Title: cnn3a (Calponin) in Danio rerio [Q7T303]

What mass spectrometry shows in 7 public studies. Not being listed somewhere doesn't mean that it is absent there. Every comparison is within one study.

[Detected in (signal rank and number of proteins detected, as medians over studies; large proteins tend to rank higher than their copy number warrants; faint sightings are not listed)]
  PAC2 cells	#850 of 6400 (1 study)
  endothelial cells	#560 of 2000 (1 study)
  atrium	#1000 of 5300 (1 study)
  eye	#900 of 2700 (1 study)
  liver	#1300 of 5200 (1 study)
  ventricle	#1400 of 5000 (1 study)
  larval trunk	#1800 of 5700 (1 study)

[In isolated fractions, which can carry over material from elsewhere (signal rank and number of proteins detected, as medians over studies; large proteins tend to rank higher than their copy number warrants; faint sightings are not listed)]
  lens, nucleus	#350 of 1500 (1 study)
  lens, cortex	#430 of 1600 (1 study)